# HVO_0407 Uncharacterized protein, Haloferax volcanii

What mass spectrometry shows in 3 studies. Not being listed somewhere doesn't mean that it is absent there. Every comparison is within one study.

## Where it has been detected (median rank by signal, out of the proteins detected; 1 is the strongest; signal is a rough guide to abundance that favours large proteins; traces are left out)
cultured cells — #700 of 2100 (2 studies, 230 to 1200)

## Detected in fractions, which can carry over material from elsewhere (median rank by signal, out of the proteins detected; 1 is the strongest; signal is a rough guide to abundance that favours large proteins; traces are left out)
cultured cells, soluble fraction — #310 of 2200 (1 study)
cultured cells, membranes — #380 of 2200 (1 study)